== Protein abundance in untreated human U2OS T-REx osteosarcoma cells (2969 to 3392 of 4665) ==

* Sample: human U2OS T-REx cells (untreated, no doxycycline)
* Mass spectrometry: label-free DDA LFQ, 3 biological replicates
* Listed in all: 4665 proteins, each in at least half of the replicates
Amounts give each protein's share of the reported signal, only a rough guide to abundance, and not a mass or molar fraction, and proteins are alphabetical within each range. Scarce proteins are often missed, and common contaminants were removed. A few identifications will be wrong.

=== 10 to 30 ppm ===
ABAT; ABHD12; AKAP8L; AKT1S1; ALAD; ALDH5A1; ALG1; ANKHD1; AP2S1; APOBEC3C; APOO.
AQR; ARAP1; ARL6IP5; ARPIN; ARRB1; ARRB2; ASCC1; ASH2L; ASL; ATAD1; ATG16L1.
ATP6V1F; ATXN2; ATXN3; AURKA; BAD; BCAP29; BCAR1; BCL2L1; BDH2; BDP1; BOLA3.
BORCS7; CADM1; CARMIL2; CASP2; CAV1; CCNB2; CD81; CDC27; CDC34; CDC42EP1; CDC73.
CDK12; CDK2AP1/CDK2AP2; CENPF; CENPM; CGN; CHLSN; CHMP2B; CHMP4A; CHMP6; CLCC1; CLPP.
CNOT10; CNOT9; CNPY3; COG4; COL14A1; COMMD6; COMMD7; COX20; COX6B1; CRIPT; CRLF3.
CTU1; CTU2; CUL1; CWC15; CXADR; CYB5R1; CYFIP2; DAG1; DAP; DBT; DCAF7.
DCTN5; DDRGK1; DDX23; DDX55; DGUOK; DHX40; DIAPH3; DIMT1; DMD; DNAJA3; DNAJB12.
DNPH1; DYNC2H1; EIF4EBP1; ELMO2; ELP4; ERGIC2; ERI1; EXOSC3; FAM107B; FAR1; FHL3.
FKBP15; FKBP9; FNDC3A; FYCO1; GABPA; GADD45GIP1; GAGE2E/GAGE12F/GAGE12I/…; GEMIN6; GIPC2; GNB4; GSTM3.
GSTT1; GTF2A2; GTF3C2; GTPBP10; GYS1; HACD2; HEATR6; HELLS; HIF1AN; HIGD2A; HIP1.
HMGA1; HMGCL; HMOX1; HNRNPH3; HOMER3; HTT; IFT27; IFT74; IKBKG; INPPL1; INTS14.
INTS7; IRAK1; ISCU; ITSN1; ITSN2; JMJD1C; JUP; KANK2; KATNAL1; KTI12; LAGE3.
LAMB3; LDB1; LDLR; LGALS3BP; LLPH; LRCH3; LRSAM1; LSM14B; LSM8; LTV1; MAGED1.
MAP3K2; MAP4K4; MARCHF5; MASTL; MBOAT7; MCCC1; MECR; METTL14; METTL26; METTL5; MGST1.
MIA3; MICAL2; MICOS10; MMGT1; MON2; MPC2; MRPL18; MRPL2; MRPL23; MRPL30; MRPL33.
MRPL55; MRPL58; MRPS14; MRPS21; MRPS33; MSTO1; MT1X/MT1G; MTDH; MTRR; MYLK; MYO18A.
MZT2A/MZT2B; NAA35; NAF1; NANP; NAT10; NBN; NCAM1; NCAPD3; NCDN; NCOR1; NDUFA2.
NDUFS6; NEK9; NFKBIB; NFKBIE; NHERF2; NIPSNAP3A; NOP56; NOTCH2; NPTN; NR2C2AP; NSUN5.
NT5C3A; NUDT16; NXF1; OGDHL; ORC6; OSTC; PARP14; PARP2; PARVG; PCM1; PCYOX1L.
PDPK1/PDPK2P; PEX16; PIGK; PIR; PLK1; POLDIP3; POLE; POLR2I; POLR2M; POLR3A; PPP1CC.
PPP4R3B; PRKCD; PRKD1; PROCR; PRPF38B; PRRC2A; PSMG4; PTOV1; PUDP; QTRT2; RAB32.
RAB5B; RAMAC; RAP2B; RBFOX2; RBM19; RBMX/RBMXL1; RCC1; RELL1; RHOB; RIMOC1; RIOX2.
RNASEH2C; RNF214; ROMO1; RPL36A; RPP30; RPS6KA3; RPUSD2; RRAGA/RRAGB; RSRC2; RUFY1; RUFY2.
RXRA/RXRG; SCRN2; SDHAF2; SDHD; SEC24D; SHPK; SHTN1; SKIC2; SMAD4; SNF8; SNX18.
SNX4; SORBS3; SPECC1L; SPRYD7; SRFBP1; SSNA1; STAT6; STEAP3; STRN4; STX16; STXBP1.
SZRD1; TACC1; TAF10; TELO2; TEPSIN; TEX264; TGFB1; TMED4; TMEM126A; TMEM33; TMSB15B/TMSB15A.
TMX3; TOE1; TOR1AIP2; TRA2B; TRAF6; TRAPPC11; TRAPPC4; TSC2; TSEN15; TSTD1; UBE2D1/UBE2D4.
UBE2G1; UBE4A; UBR7; UBXN6; UFSP2; UQCC2; USP16; USP28; USP4; VAC14; VAMP7.
VCPIP1; VPS18; VPS33B; VPS51; VPS53; WAC; WASHC4; WDR4; YIPF3; YIPF5; ZC2HC1A.
ZC3H14; ZCCHC8; ZNF185; ZNF706.

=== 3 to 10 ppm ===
ABCB10; ADAM10; ADAR; ARFIP1; ARL6IP4; ATG5; ATP6V0D1; CCDC12; CD59; CERS6; CHMP2A; CIRBP; CMC1; COA6; CRELD2; CTNNAL1; DDX56; DNAJB6; EED; EEFSEC; FAM83D; FBXO30; FIP1L1.
GABARAPL1; GLB1; GNAS; GSTCD; GTPBP1; HLA-C; HSPA13; HUS1; IAH1; IFI16; ISCA2; KCTD5; LAMTOR2; LCLAT1; LIMCH1; MAN2A1; MAN2C1; MAP3K7; MAZ; MGAT2; MINPP1; MKLN1; MLST8.
MRPS11; MRPS18C; MTA3/MTA1; NBAS; NDUFAF4; NMI; NUP153; NUP35; OARD1; ORC4; PAWR; PCNT; PLEKHS1; POU2F1/POU2F3; PPP2CB; PRKAR2B; PTBP2; RAB23; RCC1L; RRP15; SAMD9; SCAMP1; SCYL2.
SKP2; SLC12A4; SLC2A3/SLC2A14; STAU2; STK10; TBC1D5; TCHH; TGOLN2; TMA16; TMED5; TOLLIP; TRAPPC8; TTPAL; TUSC3; TYW3; UBE2L6; UBXN7; VPS37B; WASL; XRCC1; ZMIZ1.